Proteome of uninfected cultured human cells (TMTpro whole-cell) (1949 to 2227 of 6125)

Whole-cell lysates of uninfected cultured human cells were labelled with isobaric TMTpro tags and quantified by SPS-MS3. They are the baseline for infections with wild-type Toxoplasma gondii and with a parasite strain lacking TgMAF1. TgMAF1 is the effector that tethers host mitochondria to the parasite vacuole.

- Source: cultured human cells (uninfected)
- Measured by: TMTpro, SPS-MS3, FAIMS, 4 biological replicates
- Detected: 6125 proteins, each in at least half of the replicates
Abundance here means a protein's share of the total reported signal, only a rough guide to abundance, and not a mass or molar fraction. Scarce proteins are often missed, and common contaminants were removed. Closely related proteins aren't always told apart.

gene	protein_name	abundance (ppm)
MICOS13	MICOS complex subunit MIC13	90
SRA1	Steroid receptor RNA activator 1	90
MPG	DNA-3-methyladenine glycosylase	90
MARCKS	Myristoylated alanine-rich C-kinase substrate	90
TMEM209	Transmembrane protein 209	90
CLINT1	Clathrin interactor 1	89
GAR1	H/ACA ribonucleoprotein complex subunit 1	89
PLIN3	Perilipin-3	89
CHMP1B	Charged multivesicular body protein 1b	89
COX6B1	Cytochrome c oxidase subunit 6B1	89
ILKAP	Integrin-linked kinase-associated serine/threonine phosphatase 2C	89
RABGAP1	Rab GTPase-activating protein 1	89
GNAI3	Guanine nucleotide-binding protein G(i) subunit alpha-3	89
NSDHL	Sterol-4-alpha-carboxylate 3-dehydrogenase, decarboxylating	89
WAPL	Wings apart-like protein homolog	89
STK24	Serine/threonine-protein kinase 24	89
ASPM	Abnormal spindle-like microcephaly-associated protein	89
PPP2CA	Serine/threonine-protein phosphatase 2A catalytic subunit alpha isoform	89
RCC1L	RCC1-like G exchanging factor-like protein	89
ENPP1	Ectonucleotide pyrophosphatase/phosphodiesterase family member 1	89
MRPL24	Large ribosomal subunit protein uL24m	89
WASHC2C	WASH complex subunit 2C	89
RELA	Transcription factor p65	89
CAPZA2	F-actin-capping protein subunit alpha-2	88
MAK16	Protein MAK16 homolog	88
RFC5	Replication factor C subunit 5	88
BRPF1	Peregrin	88
EMC1	ER membrane protein complex subunit 1	88
RBM5	RNA-binding protein 5	88
TRUB2	Pseudouridylate synthase TRUB2, mitochondrial	88
CACNA2D1	Voltage-dependent calcium channel subunit alpha-2/delta-1	88
SARS1	Serine--tRNA ligase, cytoplasmic	88
WDR33	pre-mRNA 3' end processing protein WDR33	88
ACSL1	Long-chain-fatty-acid--CoA ligase 1	88
NUP188	Nucleoporin NUP188	88
MAZ	Myc-associated zinc finger protein	88
INPPL1	Phosphatidylinositol 3,4,5-trisphosphate 5-phosphatase 2	88
NOB1	RNA-binding protein NOB1	87
ME1	NADP-dependent malic enzyme	87
FECH	Ferrochelatase, mitochondrial	87
DAXX	Death domain-associated protein 6	87
DDA1	DET1- and DDB1-associated protein 1	87
PRPS1	Ribose-phosphate pyrophosphokinase 1	87
COA6	Cytochrome c oxidase assembly factor 6 homolog	87
GMEB2	Glucocorticoid modulatory element-binding protein 2	87
VRK1	Serine/threonine-protein kinase VRK1	87
DDAH2	Putative hydrolase DDAH2	87
BPNT1	3'(2'),5'-bisphosphate nucleotidase 1	87
CGAS	Cyclic GMP-AMP synthase	87
TRAF2	TNF receptor-associated factor 2	87
DPM1	Dolichol-phosphate mannosyltransferase subunit 1	87
FDPS	Farnesyl pyrophosphate synthase	87
MECP2	Methyl-CpG-binding protein 2	87
CSRP1	Cysteine and glycine-rich protein 1	87
DBT	Lipoamide acyltransferase component of branched-chain alpha-keto acid dehydrogenase complex, mitochondrial	87
YTHDC2	3'-5' RNA helicase YTHDC2	87
STAU2	Double-stranded RNA-binding protein Staufen homolog 2	86
EP300	Histone acetyltransferase p300	86
SCARB1	Scavenger receptor class B member 1	86
UMPS	Uridine 5'-monophosphate synthase	86
MIEF1	Mitochondrial ribosome and complex I assembly factor AltMIEF1	86
MRPL38	Large ribosomal subunit protein mL38	86
RPP38	Ribonuclease P protein subunit p38	86
SHCBP1	SHC SH2 domain-binding protein 1	86
HDGFL2	Hepatoma-derived growth factor-related protein 2	86
SMNDC1	Survival of motor neuron-related-splicing factor 30	86
DYNC1LI1	Cytoplasmic dynein 1 light intermediate chain 1	86
CPSF3	Cleavage and polyadenylation specificity factor subunit 3	86
EMC2	ER membrane protein complex subunit 2	85
MCAT	Malonyl-CoA-acyl carrier protein transacylase, mitochondrial	85
UBXN1	UBX domain-containing protein 1	85
BLMH	Bleomycin hydrolase	85
TRIO	Triple functional domain protein	85
KANK4	KN motif and ankyrin repeat domain-containing protein 4	85
TAF9	Transcription initiation factor TFIID subunit 9	85
TOMM34	Mitochondrial import receptor subunit TOM34	85
TNPO1	Transportin-1	85
BRK1	Protein BRICK1	85
RO60	RNA-binding protein RO60	85
DHRS4	Dehydrogenase/reductase SDR family member 4	85
SMC5	Structural maintenance of chromosomes protein 5	85
PHAX	Phosphorylated adapter RNA export protein	85
ITGA5	Integrin alpha-5	85
ZNF384	Zinc finger protein 384	85
UBE2D3/UBE2D2	Ubiquitin-conjugating enzyme E2 D3	85
GSE1	Genetic suppressor element 1	84
RAB6A	Ras-related protein Rab-6A	84
NDC80	Kinetochore protein NDC80 homolog	84
DCXR	L-xylulose reductase	84
THEM6	Protein THEM6	84
MRPS16	Small ribosomal subunit protein bS16m	84
MAPK1	Mitogen-activated protein kinase 1	84
TFG	Protein TFG	84
NDC1	Nucleoporin NDC1	84
UBE2T	Ubiquitin-conjugating enzyme E2 T	84
RFC3	Replication factor C subunit 3	84
EIF2AK2	Interferon-induced, double-stranded RNA-activated protein kinase	84
BAZ2A	Bromodomain adjacent to zinc finger domain protein 2A	84
ZPR1	Zinc finger protein ZPR1	84
PTGFRN	Prostaglandin F2 receptor negative regulator	84
ACTR1A	Alpha-centractin	84
TPRN	Taperin	83
ATP6V1G1	V-type proton ATPase subunit G 1	83
SH3GL1	Endophilin-A2	83
METAP1	Methionine aminopeptidase 1	83
C9orf78	Splicing factor C9orf78	83
ODF2	Outer dense fiber protein 2	83
NPM3	Nucleoplasmin-3	83
ATP1B3	Sodium/potassium-transporting ATPase subunit beta-3	83
CMSS1	Protein CMSS1	83
YARS2	Tyrosine--tRNA ligase, mitochondrial	83
DNPH1	5-hydroxymethyl-dUMP N-hydrolase	83
DUSP12	Dual specificity protein phosphatase 12	83
RTF2	Replication termination factor 2	83
ZNF281	Zinc finger protein 281	82
CEP131	Centrosomal protein of 131 kDa	82
CEP170	Centrosomal protein of 170 kDa	82
IDH3G	Isocitrate dehydrogenase [NAD] subunit gamma, mitochondrial	82
NELFE	Negative elongation factor E	82
UBL4A	Ubiquitin-like protein 4A	82
RRP7A	Ribosomal RNA-processing protein 7 homolog A	82
HEATR1	HEAT repeat-containing protein 1	82
MRPL55	Large ribosomal subunit protein mL55	82
KIDINS220	Kinase D-interacting substrate of 220 kDa	82
ATP6V1C1	V-type proton ATPase subunit C 1	82
CHMP4B	Charged multivesicular body protein 4b	82
NUDCD2	NudC domain-containing protein 2	82
CAV1	Caveolin-1	82
POLD3	DNA polymerase delta subunit 3	82
CRTAP	Cartilage-associated protein	82
EIF2B3	Translation initiation factor eIF2B subunit gamma	81
POLR2I	DNA-directed RNA polymerase II subunit RPB9	81
UBN1	Ubinuclein-1	81
LSM4	U6 snRNA-associated Sm-like protein LSm4	81
FGF2	Fibroblast growth factor 2	81
TRA2A	Transformer-2 protein homolog alpha	81
TM9SF1	Transmembrane 9 superfamily member 1	81
SEH1L	Nucleoporin SEH1	81
MIF	Macrophage migration inhibitory factor	81
LEO1	RNA polymerase-associated protein LEO1	81
CC2D1B	Coiled-coil and C2 domain-containing protein 1B	81
SPTLC1	Serine palmitoyltransferase 1	81
ZC3H18	Zinc finger CCCH domain-containing protein 18	81
PTPN11	Tyrosine-protein phosphatase non-receptor type 11	81
ADRM1	Proteasomal ubiquitin receptor ADRM1	81
ARHGEF2	Rho guanine nucleotide exchange factor 2	81
SCO2	Protein SCO2 homolog, mitochondrial	80
DDX49	Probable ATP-dependent RNA helicase DDX49	80
RPS26/RPS26P11	Small ribosomal subunit protein eS26	80
CCDC51	Mitochondrial potassium channel	80
CACTIN	Splicing factor Cactin	80
NDUFS7	NADH dehydrogenase [ubiquinone] iron-sulfur protein 7, mitochondrial	80
MTERF3	Transcription termination factor 3, mitochondrial	80
CPT1A	Carnitine O-palmitoyltransferase 1, liver isoform	80
TXNDC17	Thioredoxin domain-containing protein 17	80
SLC4A1AP	Kanadaptin	80
UAP1L1	UDP-N-acetylhexosamine pyrophosphorylase-like protein 1	80
MFF	Mitochondrial fission factor	80
POLR2F	DNA-directed RNA polymerases I, II, and III subunit RPABC2	80
MRPS2	Small ribosomal subunit protein uS2m	80
DOCK7	Dedicator of cytokinesis protein 7	79
AGA	N(4)-(beta-N-acetylglucosaminyl)-L-asparaginase	79
SLC25A22	Mitochondrial glutamate carrier 1	79
SCCPDH	Saccharopine dehydrogenase-like oxidoreductase	79
SH3GLB1	Endophilin-B1	79
RFLNB	Refilin-B	79
TFAP4	Transcription factor AP-4	79
WDR3	WD repeat-containing protein 3	79
TSPYL1	Testis-specific Y-encoded-like protein 1	79
MNAT1	CDK-activating kinase assembly factor MAT1	79
ANXA4	Annexin A4	79
PBX1	Pre-B-cell leukemia transcription factor 1	79
UFD1	Ubiquitin recognition factor in ER-associated degradation protein 1	79
RANBP9	Ran-binding protein 9	79
STX4	Syntaxin-4	79
MRPL19	Large ribosomal subunit protein bL19m	79
GCC2	GRIP and coiled-coil domain-containing protein 2	79
PPP4R3A/PPP4R3B	Serine/threonine-protein phosphatase 4 regulatory subunit 3A	78
MFN2	Mitofusin-2	78
QSOX2	Sulfhydryl oxidase 2	78
TAP1	Antigen peptide transporter 1	78
LARP4B	La-related protein 4B	78
ADI1	Acireductone dioxygenase	78
ZNF462	Zinc finger protein 462	78
NAPG	Gamma-soluble NSF attachment protein	78
PURB	Transcriptional regulator protein Pur-beta	78
LPL	Lipoprotein lipase	78
PPP6C	Serine/threonine-protein phosphatase 6 catalytic subunit	78
SNTB2	Beta-2-syntrophin	78
NAPA	Alpha-soluble NSF attachment protein	77
RIOX1	Ribosomal oxygenase 1	77
COL4A2	Collagen alpha-2(IV) chain	77
MRPL20	Large ribosomal subunit protein bL20m	77
NFYC	Nuclear transcription factor Y subunit gamma	77
CDC42BPB	Serine/threonine-protein kinase MRCK beta	77
APLP2	Amyloid beta precursor like protein 2	77
TBL1XR1	F-box-like/WD repeat-containing protein TBL1XR1	77
DAG1	Dystroglycan 1	77
CMAS	N-acylneuraminate cytidylyltransferase	77
SRPK1	SRSF protein kinase 1	77
CEP41	Centrosomal protein of 41 kDa	77
THYN1	Thymocyte nuclear protein 1	77
ARHGAP17	Rho GTPase-activating protein 17	77
GTF2B	Transcription initiation factor IIB	76
DMD	Dystrophin	76
COX7A2	Cytochrome c oxidase subunit 7A2, mitochondrial	76
TMA16	Translation machinery-associated protein 16	76
ALCAM	CD166 antigen	76
EIF4H	Eukaryotic translation initiation factor 4H	76
DNASE2	Deoxyribonuclease-2-alpha	76
PWP2	Periodic tryptophan protein 2 homolog	76
EXOSC3	Exosome complex component RRP40	76
RAB21	Ras-related protein Rab-21	76
ARHGAP1	Rho GTPase-activating protein 1	75
MRPS17	Small ribosomal subunit protein uS17m	75
GLB1	Beta-galactosidase	75
LPP	Lipoma-preferred partner	75
EMC8	ER membrane protein complex subunit 8	75
KIF11	Kinesin-like protein KIF11	75
ZNF512B	Zinc finger protein 512B	75
EED	Polycomb protein EED	75
MORF4L2	Mortality factor 4-like protein 2	75
SHC1	SHC-transforming protein 1	75
UQCC6	Ubiquinol-cytochrome c reductase complex assembly factor 6	75
ARHGEF1	Rho guanine nucleotide exchange factor 1	74
MRM3	rRNA methyltransferase 3, mitochondrial	74
SLX9	Ribosome biogenesis protein SLX9 homolog	74
NCK1	SH2/SH3 adapter protein NCK1	74
STAT1	Signal transducer and activator of transcription 1-alpha/beta	74
EXOSC8	Exosome complex component RRP43	74
NELFCD	Negative elongation factor C/D	74
MRPS6	Small ribosomal subunit protein bS6m	74
SERPINB1	Leukocyte elastase inhibitor	74
RHEB	GTP-binding protein Rheb	74
PTGR1	Prostaglandin reductase 1	74
FAM3C	Protein FAM3C	74
PCBD2	Pterin-4-alpha-carbinolamine dehydratase 2	74
RAB3GAP1	Rab3 GTPase-activating protein catalytic subunit	74
MYO6	Unconventional myosin-VI	74
GGCT	Gamma-glutamylcyclotransferase	73
USP19	Ubiquitin carboxyl-terminal hydrolase 19	73
CRACD	Capping protein-inhibiting regulator of actin dynamics	73
FKBP2	Peptidyl-prolyl cis-trans isomerase FKBP2	73
ACBD3	Golgi resident protein GCP60	73
RTN4	Reticulon-4	73
PITPNB	Phosphatidylinositol transfer protein beta isoform	73
GBE1	1,4-alpha-glucan-branching enzyme	73
INTS13	Integrator complex subunit 13	73
YEATS4	YEATS domain-containing protein 4	73
XRCC1	DNA repair protein XRCC1	73
SF3B5	Splicing factor 3B subunit 5	73
LSS	Lanosterol synthase	73
ZNF598	E3 ubiquitin-protein ligase ZNF598	73
SLC7A2	Cationic amino acid transporter 2	73
TRMT112	Multifunctional methyltransferase subunit TRM112-like protein	73
PFDN4	Prefoldin subunit 4	73
UACA	Uveal autoantigen with coiled-coil domains and ankyrin repeats	73
MICU1	Calcium uptake protein 1, mitochondrial	72
CCN1	CCN family member 1	72
ARL8B	ADP-ribosylation factor-like protein 8B	72
ATL3	Atlastin GTPase 3	72
ENG	Endoglin	72
L2HGDH	L-2-hydroxyglutarate dehydrogenase, mitochondrial	72
TMEM43	Transmembrane protein 43	72
SCO1	Protein SCO1 homolog, mitochondrial	72
SERF2	Small EDRK-rich factor 2	72
OS9	Endoplasmic reticulum lectin	72
OSBPL10	Oxysterol-binding protein-related protein 10	72
HAX1	HCLS1-associated protein X-1	72
EMC10	ER membrane protein complex subunit 10	72
NKAP	NF-kappa-B-activating protein	72
ANP32E	Acidic leucine-rich nuclear phosphoprotein 32 family member E	72
MIA2	Melanoma inhibitory activity protein 2	72
CSNK2A2	Casein kinase II subunit alpha'	71
DPYSL3	Dihydropyrimidinase-related protein 3	71
NUMB	Protein numb homolog	71
ALDH1L2	Mitochondrial 10-formyltetrahydrofolate dehydrogenase	71
POLE4	DNA polymerase epsilon subunit 4	71
IMP3	U3 small nucleolar ribonucleoprotein protein IMP3	71